== FSD2 Superoxide dismutase [Fe] 2, chloroplastic, Arabidopsis thaliana ==

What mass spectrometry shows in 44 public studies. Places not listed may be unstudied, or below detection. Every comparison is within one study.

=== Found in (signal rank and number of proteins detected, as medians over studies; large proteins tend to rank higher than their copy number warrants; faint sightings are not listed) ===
* seedling [rank 1500 of 4300 (17 studies, middle half 1200 to 1800)]
* shoot [rank 1700 of 4400 (5 studies, 1200 to 2200)]
* rosette [rank 1800 of 4600 (2 studies, 1200 to 2400)]
* seed [rank 2300 of 7800 (1 study)]
* leaf [rank 1500 of 3000 (9 studies, middle half 1200 to 2100)]
* whole plant [rank 1900 of 4600 (4 studies, 800 to 2500)]
* leaf epidermis (Arabidopsis thaliana with Fusarium graminearum) [rank 1700 of 3600 (1 study)]
* dry seed [rank 1600 of 2800 (1 study)]
* root [rank 3000 of 5500 (2 studies, 3000 to 3100)]

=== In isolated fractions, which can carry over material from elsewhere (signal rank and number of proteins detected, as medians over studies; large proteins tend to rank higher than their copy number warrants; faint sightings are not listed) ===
* shoot, thylakoids [rank 720 of 2600 (1 study)]

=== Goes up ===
* leaves of 28-day-old Arabidopsis thaliana plants | pNHP1 line vs wild type | 2.4-fold (n=3)
* leaves of 28-day-old Arabidopsis thaliana plants | pNHP2 line vs wild type | 2.6-fold (n=3)
* seeds of Arabidopsis thaliana Col-0 | 48 h vs 26 h after imbibition | 2.9-fold (n=3)
* seeds of Arabidopsis thaliana Col-0 | 72 h vs 48 h after imbibition | 3.6-fold (n=3)
* seeds of Arabidopsis thaliana accession Col-0 | imbibed (48 h) vs after-ripened seeds, monosomal fraction | 3.6-fold (n=3)
* seedlings of Arabidopsis thaliana Col-0 | clpc1 mutant vs wild type | 1.7-fold (n=3)
* whole seedlings of Arabidopsis thaliana Col-0 grown 3 days in the dark | 24 h white light vs 0 h (etiolated) | 2.1-fold (n=3)
* whole seedlings of Arabidopsis thaliana Col-0 grown 3 days in the dark | 48 h white light vs 0 h (etiolated) | 1.8-fold (n=3)
* whole seedlings of Arabidopsis thaliana Col-0 grown 3 days in the dark | 72 h white light vs 0 h (etiolated) | 3-fold (n=3)
* whole seedlings of Arabidopsis thaliana Col-0 grown 3 days in the dark | 96 h white light vs 0 h (etiolated) | 2.9-fold (n=3)
* Arabidopsis thaliana Col-0 plants | carbon starvation vs control with carbon | 1.6-fold (n=4)

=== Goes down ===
* seeds of Arabidopsis thaliana accession Cvi-0 vs seeds of Arabidopsis thaliana accession Col-0 | Cvi-0 vs Col-0, imbibed seeds, monosomal fraction | 2.4-fold (n=3)
* seeds of Arabidopsis thaliana accession Cvi-0 vs seeds of Arabidopsis thaliana accession Col-0 | Cvi-0 vs Col-0, imbibed seeds, polysomal fraction | 3.2-fold (n=3)
* 6-day-old Arabidopsis thaliana Col-0 seedlings | lincomycin vs untreated, in Col-0 | 1.9-fold (n=3)
* 6-day-old Arabidopsis thaliana gun1-102 mutant seedlings | lincomycin vs untreated, in gun1-102 mutant | 2.7-fold (n=3)
* Arabidopsis thaliana Col-0 plants | nitrogen starvation vs control with nitrogen | 1.6-fold (n=4)

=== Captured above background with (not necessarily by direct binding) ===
* anti-GFP pull-downs from leaves of adult Arabidopsis thaliana plants inoculated with Pseudomonas syringae pv. tomato DC3000 hrcC- | YFP-RH3 pull-down vs untransformed control, Pst DC3000 hrcC- inoculated | quantified only in RH3 hrcC- (n=3)
* anti-GFP pull-downs from leaves of adult Arabidopsis thaliana plants inoculated with Pseudomonas syringae pv. tomato DC3000 (HopZ1a) | YFP-RH3 pull-down vs untransformed control, Pst DC3000 (HopZ1a) inoculated | quantified only in RH3 HopZ1a (n=3)
* anti-GFP pull-downs from Arabidopsis thaliana seedlings | GFP-FREE1 pull-down vs GFP alone | quantified only in GFP-FREE1 (n=3)